Pseudomonas putida PP_1742, DUF485 domain-containing protein

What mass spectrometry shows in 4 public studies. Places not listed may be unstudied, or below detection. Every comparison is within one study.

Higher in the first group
• engineered Pseudomonas putida KT2440 strain 2162 cells; gacA deletion vs parent strain: 3.5× (n=4)
• Pseudomonas putida KT2440 wild-type strain cultures; acetate vs glucose as carbon source: 56× (n=3)
• genome-reduced Pseudomonas putida KT2440 SEM1.4 cells grown on acetate minimal medium; acetate-evolved clone vs parental strain, both grown in 100 mM acetate: 1.8× (n=4)
• genome-reduced Pseudomonas putida KT2440 SEM1.4 cells grown on acetate minimal medium; gacA E197K and fabB L77P double mutant vs parental strain, both grown in 100 mM acetate: 2.5× (n=4)

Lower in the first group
• Pseudomonas putida KT2440 engineered strain 2595; 48 h vs 8 h in tubes: quantified only in tube 8 h (n=3)